# ESYT1, Extended synaptotagmin 1 in Felis catus

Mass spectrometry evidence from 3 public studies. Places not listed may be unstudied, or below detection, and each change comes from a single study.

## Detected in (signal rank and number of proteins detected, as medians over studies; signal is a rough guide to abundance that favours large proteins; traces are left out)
adipose tissue  #110 of 350 (1 study)
renal cortex  #490 of 2600 (1 study)
renal medulla  #490 of 2400 (1 study)
oocytes  #760 of 3200 (1 study)
connective tissue  #910 of 1800 (1 study)